Title: ML5 (Protein MEI2-like 5) in Arabidopsis thaliana

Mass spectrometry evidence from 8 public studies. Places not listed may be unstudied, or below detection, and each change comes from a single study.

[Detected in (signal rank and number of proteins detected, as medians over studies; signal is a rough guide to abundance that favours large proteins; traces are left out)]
- seed | #2400 of 7800 (1 study)
- root | #3900 of 7800 (2 studies, 3800 to 4000)
- whole plant | #5600 of 8400 (2 studies, 4400 to 6900)

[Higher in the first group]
- seeds of Arabidopsis thaliana accession Cvi-0 vs seeds of Arabidopsis thaliana accession Col-0 | Cvi-0 vs Col-0, imbibed seeds, polysomal fraction | 3-fold (n=3)
- Arabidopsis thaliana plants | carbon starvation vs control with carbon, in atg7 knockout | 2.1-fold (n=4)
- Arabidopsis thaliana plants | carbon starvation vs control with carbon, in atg8 nine-gene mutant | 2.4-fold (n=4)
- Arabidopsis thaliana plants | nitrogen starvation vs control with nitrogen, in atg8 nine-gene mutant | 1.5-fold (n=4)

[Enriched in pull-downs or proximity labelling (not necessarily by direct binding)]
- AtGRP7 RNA-bait pull-downs from nuclear protein extract of Arabidopsis thaliana seedlings vs empty-bead pull-downs from nuclear protein extract of Arabidopsis thaliana seedlings | AtGRP7 RNA bait pull-down vs empty beads | quantified only in AtGRP7 RNA bait (n=4)

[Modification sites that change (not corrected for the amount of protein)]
- S384 and/or S390 phosphorylation (Q8VWF5): Arabidopsis thaliana suspension cell cultures | phosphate vs phosphate-starved | 4.9-fold lower (n=4)
- S384 and/or S390 phosphorylation (Q8VWF5): Arabidopsis thaliana suspension cell cultures | phosphite vs phosphate-starved | 2.5-fold lower (n=3)